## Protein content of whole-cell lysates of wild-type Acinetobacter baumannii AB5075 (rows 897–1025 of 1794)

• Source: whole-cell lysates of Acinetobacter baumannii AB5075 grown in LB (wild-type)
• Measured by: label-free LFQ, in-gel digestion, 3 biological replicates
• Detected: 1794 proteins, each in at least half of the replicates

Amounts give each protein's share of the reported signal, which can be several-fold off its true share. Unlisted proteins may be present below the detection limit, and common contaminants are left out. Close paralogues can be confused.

{"Rank": 897, "Gene": "ABUW_0644", "Name": "DUF934 domain-containing protein", "Abundance (ppm)": 96, "Detected in": "3/3"}
{"Rank": 898, "Gene": "cca", "Name": "Multifunctional CCA protein", "Abundance (ppm)": 95, "Detected in": "3/3"}
{"Rank": 899, "Gene": "ABUW_0523", "Name": "SH3 domain protein", "Abundance (ppm)": 95, "Detected in": "3/3"}
{"Rank": 900, "Gene": "grxC", "Name": "Glutaredoxin", "Abundance (ppm)": 94, "Detected in": "3/3"}
{"Rank": 901, "Gene": "A7M90_01660", "Name": "Uncharacterized protein", "Abundance (ppm)": 94, "Detected in": "3/3"}
{"Rank": 902, "Gene": "yjbM", "Name": "GTP pyrophosphokinase YjbM", "Abundance (ppm)": 94, "Detected in": "3/3"}
{"Rank": 903, "Gene": "fabG_11", "Name": "3-oxoacyl-[acyl-carrier-protein] reductase FabG", "Abundance (ppm)": 94, "Detected in": "3/3"}
{"Rank": 904, "Gene": "sul1", "Name": "Dihydropteroate synthase", "Abundance (ppm)": 93, "Detected in": "3/3"}
{"Rank": 905, "Gene": "dmlR_1", "Name": "HTH-type transcriptional regulator DmlR", "Abundance (ppm)": 93, "Detected in": "3/3"}
{"Rank": 906, "Gene": "ABUW_3436", "Name": "RRM domain-containing protein", "Abundance (ppm)": 93, "Detected in": "3/3"}
{"Rank": 907, "Gene": "sspB", "Name": "ClpXP protease specificity-enhancing factor", "Abundance (ppm)": 93, "Detected in": "3/3"}
{"Rank": 908, "Gene": "A7M79_11710", "Name": "OsmC family peroxiredoxin", "Abundance (ppm)": 93, "Detected in": "3/3"}
{"Rank": 909, "Gene": "pgl", "Name": "3-carboxymuconate cyclase", "Abundance (ppm)": 92, "Detected in": "3/3"}
{"Rank": 910, "Gene": "rluC", "Name": "Pseudouridine synthase", "Abundance (ppm)": 92, "Detected in": "3/3"}
{"Rank": 911, "Gene": "ABUW_2248", "Name": "6-pyruvoyl tetrahydrobiopterin synthase", "Abundance (ppm)": 91, "Detected in": "3/3"}
{"Rank": 912, "Gene": "fbp_1", "Name": "Peptidyl-prolyl cis-trans isomerase", "Abundance (ppm)": 91, "Detected in": "3/3"}
{"Rank": 913, "Gene": "rep", "Name": "ATP-dependent DNA helicase Rep", "Abundance (ppm)": 91, "Detected in": "3/3"}
{"Rank": 914, "Gene": "acsA_1", "Name": "Acetyl-coenzyme A synthetase", "Abundance (ppm)": 90, "Detected in": "3/3"}
{"Rank": 915, "Gene": "ybeY", "Name": "Endoribonuclease YbeY", "Abundance (ppm)": 90, "Detected in": "3/3"}
{"Rank": 916, "Gene": "thiD", "Name": "Bifunctional hydroxy-methylpyrimidine kinase/hydroxy-phosphomethylpyrimidine kinase", "Abundance (ppm)": 89, "Detected in": "3/3"}
{"Rank": 917, "Gene": "A7M79_19580", "Name": "Uncharacterized protein", "Abundance (ppm)": 89, "Detected in": "3/3"}
{"Rank": 918, "Gene": "srpA", "Name": "Catalase-related peroxidase", "Abundance (ppm)": 89, "Detected in": "3/3"}
{"Rank": 919, "Gene": "cbpA", "Name": "Curved DNA-binding protein", "Abundance (ppm)": 89, "Detected in": "3/3"}
{"Rank": 920, "Gene": "yrfG", "Name": "GMP/IMP nucleotidase YrfG", "Abundance (ppm)": 89, "Detected in": "3/3"}
{"Rank": 921, "Gene": "prmA_2", "Name": "Ribosomal protein L11 methyltransferase", "Abundance (ppm)": 89, "Detected in": "3/3"}
{"Rank": 922, "Gene": "secE", "Name": "Protein translocase subunit SecE", "Abundance (ppm)": 88, "Detected in": "3/3"}
{"Rank": 923, "Gene": "pbpG", "Name": "Beta-lactamase enzyme family protein", "Abundance (ppm)": 87, "Detected in": "3/3"}
{"Rank": 924, "Gene": "ABUW_2835", "Name": "NADH oxidase", "Abundance (ppm)": 87, "Detected in": "3/3"}
{"Rank": 925, "Gene": "mtnN", "Name": "5-methylthioadenosine nucleosidase", "Abundance (ppm)": 87, "Detected in": "3/3"}
{"Rank": 926, "Gene": "lptC", "Name": "LPS export ABC transporter periplasmic protein LptC", "Abundance (ppm)": 87, "Detected in": "3/3"}
{"Rank": 927, "Gene": "murG", "Name": "UDP-N-acetylglucosamine--N-acetylmuramyl-(pentapeptide) pyrophosphoryl-undecaprenol N-acetylglucosamine transferase", "Abundance (ppm)": 86, "Detected in": "3/3"}
{"Rank": 928, "Gene": "ycgL", "Name": "YcgL domain-containing protein A7M79_09870", "Abundance (ppm)": 86, "Detected in": "3/3"}
{"Rank": 929, "Gene": "ung", "Name": "Uracil-DNA glycosylase", "Abundance (ppm)": 86, "Detected in": "3/3"}
{"Rank": 930, "Gene": "tolC", "Name": "RND transporter", "Abundance (ppm)": 85, "Detected in": "3/3"}
{"Rank": 931, "Gene": "pqqC", "Name": "Pyrroloquinoline-quinone synthase", "Abundance (ppm)": 85, "Detected in": "3/3"}
{"Rank": 932, "Gene": "pth", "Name": "Peptidyl-tRNA hydrolase", "Abundance (ppm)": 85, "Detected in": "3/3"}
{"Rank": 933, "Gene": "gntK", "Name": "Gluconokinase", "Abundance (ppm)": 85, "Detected in": "3/3"}
{"Rank": 934, "Gene": "ABUW_1262", "Name": "KTSC domain-containing protein", "Abundance (ppm)": 85, "Detected in": "3/3"}
{"Rank": 935, "Gene": "hcaB", "Name": "Aldehyde dehydrogenase", "Abundance (ppm)": 84, "Detected in": "3/3"}
{"Rank": 936, "Gene": "phoU", "Name": "Phosphate-specific transport system accessory protein PhoU", "Abundance (ppm)": 84, "Detected in": "3/3"}
{"Rank": 937, "Gene": "cyoB", "Name": "Cytochrome bo(3) ubiquinol oxidase subunit 1", "Abundance (ppm)": 84, "Detected in": "3/3"}
{"Rank": 938, "Gene": "anmK", "Name": "Anhydro-N-acetylmuramic acid kinase", "Abundance (ppm)": 84, "Detected in": "3/3"}
{"Rank": 939, "Gene": "ABUW_2637", "Name": "Peptidase_M15_3 domain-containing protein", "Abundance (ppm)": 84, "Detected in": "3/3"}
{"Rank": 940, "Gene": "dacD", "Name": "Beta-lactamase enzyme family protein", "Abundance (ppm)": 83, "Detected in": "3/3"}
{"Rank": 941, "Gene": "A7M79_11200", "Name": "Uncharacterized protein", "Abundance (ppm)": 83, "Detected in": "3/3"}
{"Rank": 942, "Gene": "pyrD_2", "Name": "2-nitropropane dioxygenase", "Abundance (ppm)": 82, "Detected in": "3/3"}
{"Rank": 943, "Gene": "copB", "Name": "Autotransporter domain-containing protein", "Abundance (ppm)": 82, "Detected in": "3/3"}
{"Rank": 944, "Gene": "engB", "Name": "Probable GTP-binding protein EngB", "Abundance (ppm)": 81, "Detected in": "3/3"}
{"Rank": 945, "Gene": "dnaB", "Name": "Replicative DNA helicase", "Abundance (ppm)": 81, "Detected in": "3/3"}
{"Rank": 946, "Gene": "nfsB", "Name": "NAD(P)H nitroreductase", "Abundance (ppm)": 81, "Detected in": "3/3"}
{"Rank": 947, "Gene": "yfcG_1", "Name": "Disulfide-bond oxidoreductase YfcG", "Abundance (ppm)": 81, "Detected in": "3/3"}
{"Rank": 948, "Gene": "ycaC_3", "Name": "Hydrolase", "Abundance (ppm)": 81, "Detected in": "3/3"}
{"Rank": 949, "Gene": "sixA", "Name": "Histidine phosphatase family protein", "Abundance (ppm)": 81, "Detected in": "3/3"}
{"Rank": 950, "Gene": "ABUW_3491", "Name": "HopJ type III effector protein", "Abundance (ppm)": 81, "Detected in": "3/3"}
{"Rank": 951, "Gene": "ackA", "Name": "Acetate kinase", "Abundance (ppm)": 80, "Detected in": "3/3"}
{"Rank": 952, "Gene": "A7M79_11395", "Name": "Universal stress protein", "Abundance (ppm)": 80, "Detected in": "3/3"}
{"Rank": 953, "Gene": "yvoA_2", "Name": "GntR family transcriptional regulator", "Abundance (ppm)": 80, "Detected in": "3/3"}
{"Rank": 954, "Gene": "rapZ", "Name": "Nucleotide-binding protein A7M79_05255", "Abundance (ppm)": 79, "Detected in": "3/3"}
{"Rank": 955, "Gene": "ybgC", "Name": "Acyl-CoA thioester hydrolase", "Abundance (ppm)": 79, "Detected in": "3/3"}
{"Rank": 956, "Gene": "moaCB", "Name": "Bifunctional molybdenum cofactor biosynthesis protein MoaC/MoaB", "Abundance (ppm)": 79, "Detected in": "3/3"}
{"Rank": 957, "Gene": "yhfA", "Name": "OsmC family protein", "Abundance (ppm)": 79, "Detected in": "3/3"}
{"Rank": 958, "Gene": "gltA_1", "Name": "Conserved region in glutamate synthase family protein", "Abundance (ppm)": 79, "Detected in": "3/3"}
{"Rank": 959, "Gene": "ABUW_0600", "Name": "TonB-dependent receptor", "Abundance (ppm)": 78, "Detected in": "3/3"}
{"Rank": 960, "Gene": "trpD_1", "Name": "Anthranilate phosphoribosyltransferase", "Abundance (ppm)": 78, "Detected in": "3/3"}
{"Rank": 961, "Gene": "ABUW_2036", "Name": "Uncharacterized protein", "Abundance (ppm)": 77, "Detected in": "3/3"}
{"Rank": 962, "Gene": "zapA", "Name": "Cell division ZapA family protein", "Abundance (ppm)": 77, "Detected in": "3/3"}
{"Rank": 963, "Gene": "ABUW_0607", "Name": "Acid shock protein", "Abundance (ppm)": 77, "Detected in": "3/3"}
{"Rank": 964, "Gene": "bla-OXA-69", "Name": "Beta-lactamase OXA-10", "Abundance (ppm)": 77, "Detected in": "3/3"}
{"Rank": 965, "Gene": "wax-dgaT", "Name": "Acetyltransferase", "Abundance (ppm)": 77, "Detected in": "3/3"}
{"Rank": 966, "Gene": "ABUW_3703", "Name": "UPF0313 protein ABUW_3703", "Abundance (ppm)": 77, "Detected in": "3/3"}
{"Rank": 967, "Gene": "ABUW_3453", "Name": "FimV domain-containing protein", "Abundance (ppm)": 77, "Detected in": "3/3"}
{"Rank": 968, "Gene": "ligA", "Name": "DNA ligase", "Abundance (ppm)": 75, "Detected in": "3/3"}
{"Rank": 969, "Gene": "zur", "Name": "Transcriptional regulator, Fur family", "Abundance (ppm)": 75, "Detected in": "3/3"}
{"Rank": 970, "Gene": "A7M79_08095", "Name": "NIF3 (NGG1p interacting factor 3) family protein", "Abundance (ppm)": 75, "Detected in": "3/3"}
{"Rank": 971, "Gene": "ABUW_0007", "Name": "ABC transporter, ATP-binding protein", "Abundance (ppm)": 75, "Detected in": "3/3"}
{"Rank": 972, "Gene": "A7M90_10965", "Name": "Uncharacterized protein", "Abundance (ppm)": 75, "Detected in": "3/3"}
{"Rank": 973, "Gene": "hisE", "Name": "Histidine biosynthesis bifunctional protein HisIE", "Abundance (ppm)": 75, "Detected in": "3/3"}
{"Rank": 974, "Gene": "pfkB", "Name": "Phosphofructokinase", "Abundance (ppm)": 74, "Detected in": "3/3"}
{"Rank": 975, "Gene": "mraW", "Name": "Ribosomal RNA small subunit methyltransferase H", "Abundance (ppm)": 74, "Detected in": "3/3"}
{"Rank": 976, "Gene": "sun", "Name": "16S rRNA (cytosine(967)-C(5))-methyltransferase", "Abundance (ppm)": 74, "Detected in": "3/3"}
{"Rank": 977, "Gene": "yvqK", "Name": "Corrinoid adenosyltransferase", "Abundance (ppm)": 73, "Detected in": "3/3"}
{"Rank": 978, "Gene": "ABUW_0303", "Name": "TPM_phosphatase domain-containing protein", "Abundance (ppm)": 73, "Detected in": "3/3"}
{"Rank": 979, "Gene": "A7M79_06100", "Name": "DUF2239 family protein", "Abundance (ppm)": 73, "Detected in": "3/3"}
{"Rank": 980, "Gene": "A7M79_02480", "Name": "DUF177 domain-containing protein", "Abundance (ppm)": 73, "Detected in": "3/3"}
{"Rank": 981, "Gene": "ABUW_3104", "Name": "5-nucleotidase", "Abundance (ppm)": 72, "Detected in": "3/3"}
{"Rank": 982, "Gene": "A7M90_15715", "Name": "Uncharacterized protein", "Abundance (ppm)": 72, "Detected in": "3/3"}
{"Rank": 983, "Gene": "A7M90_16810", "Name": "Signal peptide protein", "Abundance (ppm)": 71, "Detected in": "3/3"}
{"Rank": 984, "Gene": "gph_1", "Name": "Pgp 2", "Abundance (ppm)": 71, "Detected in": "3/3"}
{"Rank": 985, "Gene": "ABUW_1056", "Name": "DUF1615 domain-containing protein", "Abundance (ppm)": 71, "Detected in": "3/3"}
{"Rank": 986, "Gene": "pepP", "Name": "X-Pro aminopeptidase", "Abundance (ppm)": 70, "Detected in": "3/3"}
{"Rank": 987, "Gene": "ftsA", "Name": "Cell division protein FtsA", "Abundance (ppm)": 70, "Detected in": "3/3"}
{"Rank": 988, "Gene": "yraA", "Name": "Intracellular protease, PfpI family", "Abundance (ppm)": 70, "Detected in": "3/3"}
{"Rank": 989, "Gene": "uppS", "Name": "Ditrans,polycis-undecaprenyl-diphosphate synthase ((2E,6E)-farnesyl-diphosphate specific)", "Abundance (ppm)": 70, "Detected in": "3/3"}
{"Rank": 990, "Gene": "mdh_1", "Name": "Iron-containing alcohol dehydrogenase", "Abundance (ppm)": 70, "Detected in": "3/3"}
{"Rank": 991, "Gene": "calB_2", "Name": "Aldehyde dehydrogenase", "Abundance (ppm)": 70, "Detected in": "3/3"}
{"Rank": 992, "Gene": "mfpsA", "Name": "Glycosyl transferase, group 1", "Abundance (ppm)": 70, "Detected in": "3/3"}
{"Rank": 993, "Gene": "ABUW_1598", "Name": "DUF4198 domain-containing protein", "Abundance (ppm)": 70, "Detected in": "3/3"}
{"Rank": 994, "Gene": "spoT_2", "Name": "ACT domain protein", "Abundance (ppm)": 69, "Detected in": "3/3"}
{"Rank": 995, "Gene": "fhuE_1", "Name": "FhuE receptor", "Abundance (ppm)": 69, "Detected in": "3/3"}
{"Rank": 996, "Gene": "ABUW_3240", "Name": "FilF", "Abundance (ppm)": 69, "Detected in": "3/3"}
{"Rank": 997, "Gene": "A7M79_14440", "Name": "Uncharacterized protein", "Abundance (ppm)": 69, "Detected in": "3/3"}
{"Rank": 998, "Gene": "pliG", "Name": "DNA breaking-rejoining protein", "Abundance (ppm)": 68, "Detected in": "3/3"}
{"Rank": 999, "Gene": "ABUW_2212", "Name": "Dyp-type peroxidase", "Abundance (ppm)": 68, "Detected in": "3/3"}
{"Rank": 1000, "Gene": "linC", "Name": "2,5-dichloro-2,5-cyclohexadiene-1,4-diol dehydrogenase", "Abundance (ppm)": 67, "Detected in": "3/3"}
{"Rank": 1001, "Gene": "ABUW_3005", "Name": "Protein adenylyltransferase", "Abundance (ppm)": 67, "Detected in": "3/3"}
{"Rank": 1002, "Gene": "murE", "Name": "UDP-N-acetylmuramoyl-L-alanyl-D-glutamate--2,6-diaminopimelate ligase", "Abundance (ppm)": 67, "Detected in": "3/3"}
{"Rank": 1003, "Gene": "A7M79_05375", "Name": "Integral membrane protein", "Abundance (ppm)": 67, "Detected in": "3/3"}
{"Rank": 1004, "Gene": "fabH", "Name": "3-oxoacyl-(Acyl carrier protein) synthase", "Abundance (ppm)": 67, "Detected in": "3/3"}
{"Rank": 1005, "Gene": "ruvA", "Name": "Holliday junction ATP-dependent DNA helicase RuvA", "Abundance (ppm)": 66, "Detected in": "3/3"}
{"Rank": 1006, "Gene": "gtaB", "Name": "D-glycero-alpha-D-manno-heptose 1-phosphate guanylyltransferase", "Abundance (ppm)": 66, "Detected in": "3/3"}
{"Rank": 1007, "Gene": "A7M79_08685", "Name": "Signal peptide-containing protein", "Abundance (ppm)": 66, "Detected in": "2/3"}
{"Rank": 1008, "Gene": "ABUW_2673", "Name": "Uncharacterized protein", "Abundance (ppm)": 66, "Detected in": "3/3"}
{"Rank": 1009, "Gene": "purE", "Name": "N5-carboxyaminoimidazole ribonucleotide mutase", "Abundance (ppm)": 65, "Detected in": "3/3"}
{"Rank": 1010, "Gene": "A7M79_13625", "Name": "Uncharacterized protein", "Abundance (ppm)": 65, "Detected in": "3/3"}
{"Rank": 1011, "Gene": "isfD_2", "Name": "Oxidoreductase short chain dehydrogenase/reductase family", "Abundance (ppm)": 65, "Detected in": "3/3"}
{"Rank": 1012, "Gene": "ABUW_2105", "Name": "TonB-dependent siderophore receptor", "Abundance (ppm)": 65, "Detected in": "3/3"}
{"Rank": 1013, "Gene": "mreC", "Name": "Cell shape-determining protein MreC", "Abundance (ppm)": 65, "Detected in": "3/3"}
{"Rank": 1014, "Gene": "A7M90_10205", "Name": "DUF3144 domain-containing protein", "Abundance (ppm)": 65, "Detected in": "3/3"}
{"Rank": 1015, "Gene": "hflX", "Name": "GTPase HflX", "Abundance (ppm)": 65, "Detected in": "3/3"}
{"Rank": 1016, "Gene": "ABUW_1695", "Name": "Uncharacterized protein", "Abundance (ppm)": 64, "Detected in": "3/3"}
{"Rank": 1017, "Gene": "queA", "Name": "S-adenosylmethionine:tRNA ribosyltransferase-isomerase", "Abundance (ppm)": 64, "Detected in": "3/3"}
{"Rank": 1018, "Gene": "arsR", "Name": "Biofilm growth-associated repressor", "Abundance (ppm)": 64, "Detected in": "3/3"}
{"Rank": 1019, "Gene": "ppx", "Name": "Exopolyphosphatase", "Abundance (ppm)": 64, "Detected in": "3/3"}
{"Rank": 1020, "Gene": "ABUW_3722", "Name": "LysM domain/BON superfamily protein", "Abundance (ppm)": 64, "Detected in": "3/3"}
{"Rank": 1021, "Gene": "corC", "Name": "CBS domain-containing protein", "Abundance (ppm)": 64, "Detected in": "3/3"}
{"Rank": 1022, "Gene": "ABUW_0812", "Name": "Uncharacterized protein", "Abundance (ppm)": 64, "Detected in": "3/3"}
{"Rank": 1023, "Gene": "sirA", "Name": "Bacterial regulatory, luxR family protein", "Abundance (ppm)": 63, "Detected in": "3/3"}
{"Rank": 1024, "Gene": "paaF_1", "Name": "2,3-dehydroadipyl-CoA hydratase", "Abundance (ppm)": 63, "Detected in": "3/3"}
{"Rank": 1025, "Gene": "estA", "Name": "Alpha/beta hydrolase", "Abundance (ppm)": 62, "Detected in": "3/3"}